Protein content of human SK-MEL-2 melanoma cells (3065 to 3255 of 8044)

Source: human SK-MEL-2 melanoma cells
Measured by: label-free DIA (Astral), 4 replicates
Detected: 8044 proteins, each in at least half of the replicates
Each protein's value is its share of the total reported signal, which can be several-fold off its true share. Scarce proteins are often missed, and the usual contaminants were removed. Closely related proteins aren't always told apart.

| rank | symbol | accession | description | abundance (ppm) | found in |
| --- | --- | --- | --- | --- | --- |
| 3065 | PPP2R1B | P30154 | Serine/threonine-protein phosphatase 2A 65 kDa regulatory subunit A beta isoform | 35 | 4/4 |
| 3066 | UHRF1 | Q96T88 | E3 ubiquitin-protein ligase UHRF1 | 35 | 4/4 |
| 3067 | MINPP1 | Q9UNW1 | Multiple inositol polyphosphate phosphatase 1 | 35 | 4/4 |
| 3068 | UAP1L1 | Q3KQV9 | UDP-N-acetylhexosamine pyrophosphorylase-like protein 1 | 35 | 4/4 |
| 3069 | VPS26B | Q4G0F5 | Vacuolar protein sorting-associated protein 26B | 35 | 4/4 |
| 3070 | COQ6 | Q9Y2Z9 | Ubiquinone biosynthesis monooxygenase COQ6, mitochondrial | 35 | 4/4 |
| 3071 | MRPL58 | Q14197 | Large ribosomal subunit protein mL62 | 35 | 4/4 |
| 3072 | CCNT1 | O60563 | Cyclin-T1 | 35 | 4/4 |
| 3073 | SLC4A1AP | Q9BWU0 | Kanadaptin | 35 | 4/4 |
| 3074 | VPS53 | Q5VIR6 | Vacuolar protein sorting-associated protein 53 homolog | 35 | 4/4 |
| 3075 | TRAPPC5 | Q8IUR0 | Trafficking protein particle complex subunit 5 | 35 | 4/4 |
| 3076 | YARS2 | Q9Y2Z4 | Tyrosine--tRNA ligase, mitochondrial | 35 | 4/4 |
| 3077 | CKS1B | P61024 | Cyclin-dependent kinases regulatory subunit 1 | 35 | 4/4 |
| 3078 | STRN4 | Q9NRL3 | Striatin-4 | 35 | 4/4 |
| 3079 | ITGA2 | P17301 | Integrin alpha-2 | 35 | 4/4 |
| 3080 | USP8 | P40818 | Ubiquitin carboxyl-terminal hydrolase 8 | 35 | 4/4 |
| 3081 | ZNF330 | Q9Y3S2 | Zinc finger protein 330 | 35 | 4/4 |
| 3082 | AAR2 | Q9Y312 | Protein AAR2 homolog | 35 | 4/4 |
| 3083 | BAIAP2L1 | Q9UHR4 | BAR/IMD domain-containing adapter protein 2-like 1 | 35 | 4/4 |
| 3084 | PDPR | Q8NCN5 | Pyruvate dehydrogenase phosphatase regulatory subunit, mitochondrial | 35 | 4/4 |
| 3085 | RSL24D1 | Q9UHA3 | Probable ribosome biogenesis protein RLP24 | 35 | 4/4 |
| 3086 | LIG3 | P49916 | DNA ligase 3 | 35 | 4/4 |
| 3087 | GADD45GIP1 | Q8TAE8 | Large ribosomal subunit protein mL64 | 35 | 4/4 |
| 3088 | ESF1 | Q9H501 | ESF1 homolog | 35 | 4/4 |
| 3089 | POLA2 | Q14181 | DNA polymerase alpha subunit B | 35 | 4/4 |
| 3090 | RPAP1 | Q9BWH6 | RNA polymerase II-associated protein 1 | 35 | 4/4 |
| 3091 | TRIM21 | P19474 | E3 ubiquitin-protein ligase TRIM21 | 35 | 4/4 |
| 3092 | LSR | Q86X29 | Lipolysis-stimulated lipoprotein receptor | 34 | 4/4 |
| 3093 | MRPL2 | Q5T653 | Large ribosomal subunit protein uL2m | 34 | 4/4 |
| 3094 | PPP6R3 | Q5H9R7 | Serine/threonine-protein phosphatase 6 regulatory subunit 3 | 34 | 4/4 |
| 3095 | TOR1A | O14656 | Torsin-1A | 34 | 4/4 |
| 3096 | MRPL40 | Q9NQ50 | Large ribosomal subunit protein mL40 | 34 | 4/4 |
| 3097 | SYF2 | O95926 | Pre-mRNA-splicing factor SYF2 | 34 | 4/4 |
| 3098 | ALG8 | Q9BVK2 | Dolichyl pyrophosphate Glc1Man9GlcNAc2 alpha-1,3-glucosyltransferase | 34 | 4/4 |
| 3099 | ADISSP | Q9GZN8 | Adipose-secreted signaling protein | 34 | 4/4 |
| 3100 | RAB3GAP2 | Q9H2M9 | Rab3 GTPase-activating protein non-catalytic subunit | 34 | 4/4 |
| 3101 | MRPS21 | P82921 | Small ribosomal subunit protein bS21m | 34 | 4/4 |
| 3102 | SEC61G | P60059 | Protein transport protein Sec61 subunit gamma | 34 | 3/4 |
| 3103 | KLHDC4 | Q8TBB5 | Kelch domain-containing protein 4 | 34 | 4/4 |
| 3104 | KCMF1 | Q9P0J7 | E3 ubiquitin-protein ligase KCMF1 | 34 | 4/4 |
| 3105 | AARSD1 | Q9BTE6 | Alanyl-tRNA editing protein Aarsd1 | 34 | 4/4 |
| 3106 | UNG | P13051 | Uracil-DNA glycosylase | 34 | 4/4 |
| 3107 | NRM | Q8IXM6 | Nurim | 34 | 4/4 |
| 3108 | RBM26 | Q5T8P6 | RNA-binding protein 26 | 34 | 4/4 |
| 3109 | APIP | Q96GX9 | Methylthioribulose-1-phosphate dehydratase | 34 | 4/4 |
| 3110 | URB1 | O60287 | Nucleolar pre-ribosomal-associated protein 1 | 34 | 4/4 |
| 3111 | PIK3R4 | Q99570 | Phosphoinositide 3-kinase regulatory subunit 4 | 34 | 4/4 |
| 3112 | PPHLN1 | Q8NEY8 | Periphilin-1 | 34 | 4/4 |
| 3113 | AKT1 | P31749 | RAC-alpha serine/threonine-protein kinase | 34 | 4/4 |
| 3114 | COX7A2L | O14548 | Cytochrome c oxidase subunit 7A2-like, mitochondrial | 34 | 4/4 |
| 3115 | YRDC | Q86U90 | Threonylcarbamoyl-AMP synthase | 34 | 4/4 |
| 3116 | CA14 | Q9ULX7 | Carbonic anhydrase 14 | 34 | 4/4 |
| 3117 | SHMT1 | P34896 | Serine hydroxymethyltransferase, cytosolic | 34 | 4/4 |
| 3118 | TANC1 | Q9C0D5 | Protein TANC1 | 34 | 4/4 |
| 3119 | NEDD4L | Q96PU5 | E3 ubiquitin-protein ligase NEDD4-like | 34 | 4/4 |
| 3120 | SPRY4 | Q9C004 | Protein sprouty homolog 4 | 34 | 4/4 |
| 3121 | STAT2 | P52630 | Signal transducer and activator of transcription 2 | 34 | 4/4 |
| 3122 | AHCTF1 | Q8WYP5 | Protein ELYS | 34 | 4/4 |
| 3123 | ZNF787 | Q6DD87 | Zinc finger protein 787 | 34 | 4/4 |
| 3124 | ACYP1 | P07311 | Acylphosphatase-1 | 34 | 4/4 |
| 3125 | GSTZ1 | O43708 | Maleylacetoacetate isomerase | 34 | 4/4 |
| 3126 | DDX10 | Q13206 | Probable ATP-dependent RNA helicase DDX10 | 34 | 4/4 |
| 3127 | TYK2 | P29597 | Non-receptor tyrosine-protein kinase TYK2 | 34 | 4/4 |
| 3128 | GLUD2 | P49448 | Glutamate dehydrogenase 2, mitochondrial | 34 | 4/4 |
| 3129 | ARPP19 | P56211 | cAMP-regulated phosphoprotein 19 | 34 | 4/4 |
| 3130 | AKT3 | Q9Y243 | RAC-gamma serine/threonine-protein kinase | 34 | 4/4 |
| 3131 | THOC7 | Q6I9Y2 | THO complex subunit 7 | 34 | 4/4 |
| 3132 | POLR2G | P62487 | DNA-directed RNA polymerase II subunit RPB7 | 34 | 4/4 |
| 3133 | HDHD5 | Q9BXW7 | Haloacid dehalogenase-like hydrolase domain-containing 5 | 34 | 4/4 |
| 3134 | GSDME | O60443 | Gasdermin-E | 34 | 4/4 |
| 3135 | EIF2AK4 | Q9P2K8 | eIF-2-alpha kinase GCN2 | 34 | 4/4 |
| 3136 | IKBKG | Q9Y6K9 | NF-kappa-B essential modulator | 34 | 4/4 |
| 3137 | SELENOT | P62341 | Thioredoxin reductase-like selenoprotein T | 34 | 4/4 |
| 3138 | SOWAHC | Q53LP3 | Ankyrin repeat domain-containing protein SOWAHC | 34 | 4/4 |
| 3139 | PALS2 | Q9NZW5 | Protein PALS2 | 34 | 4/4 |
| 3140 | GOPC | Q9HD26 | Golgi-associated PDZ and coiled-coil motif-containing protein | 33 | 4/4 |
| 3141 | NDUFB7 | P17568 | NADH dehydrogenase [ubiquinone] 1 beta subcomplex subunit 7 | 33 | 4/4 |
| 3142 | TXLNG | Q9NUQ3 | Gamma-taxilin | 33 | 4/4 |
| 3143 | PPP4R3A | Q6IN85 | Serine/threonine-protein phosphatase 4 regulatory subunit 3A | 33 | 4/4 |
| 3144 | MAP4K5 | Q9Y4K4 | Mitogen-activated protein kinase kinase kinase kinase 5 | 33 | 4/4 |
| 3145 | TRUB1 | Q8WWH5 | Pseudouridylate synthase TRUB1 | 33 | 4/4 |
| 3146 | BAZ1A | Q9NRL2 | Bromodomain adjacent to zinc finger domain protein 1A | 33 | 4/4 |
| 3147 | USP47 | Q96K76 | Ubiquitin carboxyl-terminal hydrolase 47 | 33 | 4/4 |
| 3148 | HRAS | P01112 | GTPase HRas | 33 | 4/4 |
| 3149 | SAP30BP | Q9UHR5 | SAP30-binding protein | 33 | 4/4 |
| 3150 | VPS11 | Q9H270 | Vacuolar protein sorting-associated protein 11 homolog | 33 | 4/4 |
| 3151 | CHD1L | Q86WJ1 | Chromodomain-helicase-DNA-binding protein 1-like | 33 | 4/4 |
| 3152 | CRKL | P46109 | Crk-like protein | 33 | 4/4 |
| 3153 | DOLPP1 | Q86YN1 | Dolichyldiphosphatase 1 | 33 | 4/4 |
| 3154 | DST | Q03001 | Dystonin | 33 | 4/4 |
| 3155 | GALNT11 | Q8NCW6 | Polypeptide N-acetylgalactosaminyltransferase 11 | 33 | 4/4 |
| 3156 | CYBC1 | Q9BQA9 | Cytochrome b-245 chaperone 1 | 33 | 4/4 |
| 3157 | OAS3 | Q9Y6K5 | 2'-5'-oligoadenylate synthase 3 | 33 | 4/4 |
| 3158 | UBE2L6 | O14933 | Ubiquitin/ISG15-conjugating enzyme E2 L6 | 33 | 4/4 |
| 3159 | TMEM11 | P17152 | Transmembrane protein 11, mitochondrial | 33 | 4/4 |
| 3160 | ZNF598 | Q86UK7 | E3 ubiquitin-protein ligase ZNF598 | 33 | 4/4 |
| 3161 | DYNLRB1 | Q9NP97 | Dynein light chain roadblock-type 1 | 33 | 4/4 |
| 3162 | PEX16 | Q9Y5Y5 | Peroxisomal membrane protein PEX16 | 33 | 4/4 |
| 3163 | MRM3 | Q9HC36 | rRNA methyltransferase 3, mitochondrial | 33 | 4/4 |
| 3164 | PHIP | Q8WWQ0 | PH-interacting protein | 33 | 4/4 |
| 3165 | RPS19BP1 | Q86WX3 | Active regulator of SIRT1 | 33 | 4/4 |
| 3166 | LUZP1 | Q86V48 | Leucine zipper protein 1 | 33 | 4/4 |
| 3167 | BET1L | Q9NYM9 | BET1-like protein | 33 | 4/4 |
| 3168 | CCNH | P51946 | Cyclin-H | 33 | 4/4 |
| 3169 | LYPLAL1 | Q5VWZ2 | Lysophospholipase-like protein 1 | 33 | 4/4 |
| 3170 | MME | P08473 | Neprilysin | 33 | 4/4 |
| 3171 | WDHD1 | O75717 | WD repeat and HMG-box DNA-binding protein 1 | 33 | 4/4 |
| 3172 | STRN | O43815 | Striatin | 33 | 4/4 |
| 3173 | CDK5RAP3 | Q96JB5 | CDK5 regulatory subunit-associated protein 3 | 33 | 4/4 |
| 3174 | AKAP8L | Q9ULX6 | A-kinase anchor protein 8-like | 33 | 4/4 |
| 3175 | TRMT2A | Q8IZ69 | tRNA (uracil-5-)-methyltransferase homolog A | 33 | 4/4 |
| 3176 | RNF214 | Q8ND24 | RING finger protein 214 | 33 | 4/4 |
| 3177 | SCAMP1 | O15126 | Secretory carrier-associated membrane protein 1 | 33 | 4/4 |
| 3178 | PUS1 | Q9Y606 | Pseudouridylate synthase 1 homolog | 33 | 4/4 |
| 3179 | NOL9 | Q5SY16 | Polynucleotide 5'-hydroxyl-kinase NOL9 | 33 | 4/4 |
| 3180 | GIT1 | Q9Y2X7 | ARF GTPase-activating protein GIT1 | 33 | 4/4 |
| 3181 | TAP2 | Q03519 | Antigen peptide transporter 2 | 33 | 4/4 |
| 3182 | TP53BP1 | Q12888 | TP53-binding protein 1 | 33 | 4/4 |
| 3183 | EXOC8 | Q8IYI6 | Exocyst complex component 8 | 33 | 4/4 |
| 3184 | MRPL55 | Q7Z7F7 | Large ribosomal subunit protein mL55 | 33 | 4/4 |
| 3185 | CAB39L | Q9H9S4 | Calcium-binding protein 39-like | 33 | 4/4 |
| 3186 | CHML | P26374 | Rab proteins geranylgeranyltransferase component A 2 | 33 | 4/4 |
| 3187 | APOO | Q9BUR5 | MICOS complex subunit MIC26 | 33 | 4/4 |
| 3188 | SDHAF3 | Q9NRP4 | Succinate dehydrogenase assembly factor 3, mitochondrial | 33 | 4/4 |
| 3189 | TMEM201 | Q5SNT2 | Transmembrane protein 201 | 33 | 4/4 |
| 3190 | CAMSAP1 | Q5T5Y3 | Calmodulin-regulated spectrin-associated protein 1 | 33 | 4/4 |
| 3191 | LRSAM1 | Q6UWE0 | E3 ubiquitin-protein ligase LRSAM1 | 33 | 4/4 |
| 3192 | GUF1 | Q8N442 | Translation factor GUF1, mitochondrial | 33 | 4/4 |
| 3193 | CENPB | P07199 | Major centromere autoantigen B | 33 | 4/4 |
| 3194 | TRMT1L | Q7Z2T5 | tRNA (guanine(27)-N(2))-dimethyltransferase | 33 | 4/4 |
| 3195 | ELOA | Q14241 | Elongin-A | 32 | 4/4 |
| 3196 | NBAS | A2RRP1 | NBAS subunit of NRZ tethering complex | 32 | 4/4 |
| 3197 | RB1CC1 | Q8TDY2 | RB1-inducible coiled-coil protein 1 | 32 | 4/4 |
| 3198 | TIMM21 | Q9BVV7 | Mitochondrial import inner membrane translocase subunit Tim21 | 32 | 4/4 |
| 3199 | QTRT2 | Q9H974 | Queuine tRNA-ribosyltransferase accessory subunit 2 | 32 | 4/4 |
| 3200 | TRIM47 | Q96LD4 | E3 ubiquitin-protein ligase TRIM47 | 32 | 4/4 |
| 3201 | CD55 | P08174 | Complement decay-accelerating factor | 32 | 4/4 |
| 3202 | SEPTIN6 | Q14141 | Septin-6 | 32 | 4/4 |
| 3203 | USP48 | Q86UV5 | Ubiquitin carboxyl-terminal hydrolase 48 | 32 | 4/4 |
| 3204 | BRAT1 | Q6PJG6 | Integrator complex assembly factor BRAT1 | 32 | 4/4 |
| 3205 | ADGRG1 | Q9Y653 | Adhesion G-protein coupled receptor G1 | 32 | 4/4 |
| 3206 | INPP4B | O15327 | Inositol polyphosphate 4-phosphatase type II | 32 | 4/4 |
| 3207 | N4BP1 | O75113 | NEDD4-binding protein 1 | 32 | 4/4 |
| 3208 | TBCC | Q15814 | Tubulin-specific chaperone C | 32 | 4/4 |
| 3209 | CLK3 | P49761 | Dual specificity protein kinase CLK3 | 32 | 4/4 |
| 3210 | DPAGT1 | Q9H3H5 | UDP-N-acetylglucosamine--dolichyl-phosphate N-acetylglucosaminephosphotransferase | 32 | 4/4 |
| 3211 | ATM | Q13315 | Serine-protein kinase ATM | 32 | 4/4 |
| 3212 | NAGA | P17050 | Alpha-N-acetylgalactosaminidase | 32 | 4/4 |
| 3213 | RAB3GAP1 | Q15042 | Rab3 GTPase-activating protein catalytic subunit | 32 | 4/4 |
| 3214 | ALDH16A1 | Q8IZ83 | Aldehyde dehydrogenase family 16 member A1 | 32 | 4/4 |
| 3215 | QPCTL | Q9NXS2 | Glutaminyl-peptide cyclotransferase-like protein | 32 | 4/4 |
| 3216 | NTPCR | Q9BSD7 | Cancer-related nucleoside-triphosphatase | 32 | 4/4 |
| 3217 | PPP2R5C | Q13362 | Serine/threonine-protein phosphatase 2A 56 kDa regulatory subunit gamma isoform | 32 | 4/4 |
| 3218 | RASA1 | P20936 | Ras GTPase-activating protein 1 | 32 | 4/4 |
| 3219 | EIPR1 | Q53HC9 | EARP and GARP complex-interacting protein 1 | 32 | 4/4 |
| 3220 | SLC44A1 | Q8WWI5 | Choline transporter-like protein 1 | 32 | 4/4 |
| 3221 | POLR1F | Q3B726 | DNA-directed RNA polymerase I subunit RPA43 | 32 | 4/4 |
| 3222 | ARID1A | O14497 | AT-rich interactive domain-containing protein 1A | 32 | 4/4 |
| 3223 | RELCH | Q9P260 | RAB11-binding protein RELCH | 32 | 4/4 |
| 3224 | TXN2 | Q99757 | Thioredoxin, mitochondrial | 32 | 4/4 |
| 3225 | TSPAN14 | Q8NG11 | Tetraspanin-14 | 32 | 4/4 |
| 3226 | POP4 | O95707 | Ribonuclease P protein subunit p29 | 32 | 4/4 |
| 3227 | ASCC1 | Q8N9N2 | Activating signal cointegrator 1 complex subunit 1 | 32 | 4/4 |
| 3228 | PNPLA6 | Q8IY17 | Patatin-like phospholipase domain-containing protein 6 | 32 | 4/4 |
| 3229 | CNOT3 | O75175 | CCR4-NOT transcription complex subunit 3 | 32 | 4/4 |
| 3230 | ZNF638 | Q14966 | Zinc finger protein 638 | 32 | 4/4 |
| 3231 | GAA | P10253 | Lysosomal alpha-glucosidase | 32 | 4/4 |
| 3232 | CUTC | Q9NTM9 | Copper homeostasis protein cutC homolog | 32 | 4/4 |
| 3233 | TIPIN | Q9BVW5 | TIMELESS-interacting protein | 32 | 4/4 |
| 3234 | UTP25 | Q68CQ4 | U3 small nucleolar RNA-associated protein 25 homolog | 32 | 4/4 |
| 3235 | TRAF2 | Q12933 | TNF receptor-associated factor 2 | 32 | 4/4 |
| 3236 | PDE3B | Q13370 | cGMP-inhibited 3',5'-cyclic phosphodiesterase 3B | 32 | 4/4 |
| 3237 | DIDO1 | Q9BTC0 | Death-inducer obliterator 1 | 32 | 4/4 |
| 3238 | SMAP1 | Q8IYB5 | Stromal membrane-associated protein 1 | 32 | 4/4 |
| 3239 | SRPK2 | P78362 | SRSF protein kinase 2 | 32 | 4/4 |
| 3240 | LYRM7 | Q5U5X0 | Complex III assembly factor LYRM7 | 32 | 4/4 |
| 3241 | NDC80 | O14777 | Kinetochore protein NDC80 homolog | 32 | 4/4 |
| 3242 | XRCC4 | Q13426 | DNA repair protein XRCC4 | 32 | 4/4 |
| 3243 | COQ9 | O75208 | Ubiquinone biosynthesis protein COQ9, mitochondrial | 32 | 4/4 |
| 3244 | PPIG | Q13427 | Peptidyl-prolyl cis-trans isomerase G | 32 | 4/4 |
| 3245 | APOOL | Q6UXV4 | MICOS complex subunit MIC27 | 32 | 4/4 |
| 3246 | IVNS1ABP | Q9Y6Y0 | Influenza virus NS1A-binding protein | 32 | 4/4 |
| 3247 | LRWD1 | Q9UFC0 | Leucine-rich repeat and WD repeat-containing protein 1 | 31 | 4/4 |
| 3248 | POLR1G | O15446 | DNA-directed RNA polymerase I subunit RPA34 | 31 | 4/4 |
| 3249 | ASB9 | Q96DX5 | Ankyrin repeat and SOCS box protein 9 | 31 | 4/4 |
| 3250 | MAX | P61244 | Protein max | 31 | 4/4 |
| 3251 | RIOK3 | O14730 | Serine/threonine-protein kinase RIO3 | 31 | 4/4 |
| 3252 | SNX24 | Q9Y343 | Sorting nexin-24 | 31 | 4/4 |
| 3253 | ADGRE5 | P48960 | Adhesion G protein-coupled receptor E5 | 31 | 4/4 |
| 3254 | NUP98 | P52948 | Nuclear pore complex protein Nup98-Nup96 | 31 | 4/4 |
| 3255 | SPECC1L | Q69YQ0 | Cytospin-A | 31 | 4/4 |